Title: AGR3 (Anterior gradient 3, protein disulphide isomerase family member), Macaca mulatta

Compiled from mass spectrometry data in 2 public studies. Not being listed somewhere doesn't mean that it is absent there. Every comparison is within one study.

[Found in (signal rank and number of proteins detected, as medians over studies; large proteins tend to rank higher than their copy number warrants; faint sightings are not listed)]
• fallopian tube: no. 690 of 6400 (1 study)
• duodenum: no. 710 of 5900 (1 study)
• ileocecum: no. 1000 of 5300 (1 study)
• stomach: no. 1500 of 6600 (1 study)
• seminal plasma: no. 970 of 1600 (1 study)
• pancreas: no. 1900 of 5300 (1 study)
• thyroid gland: no. 2400 of 5000 (1 study)
• uterus: no. 2700 of 4800 (1 study)
• skin of back: no. 3200 of 5300 (1 study)
• lung: no. 4200 of 6200 (1 study)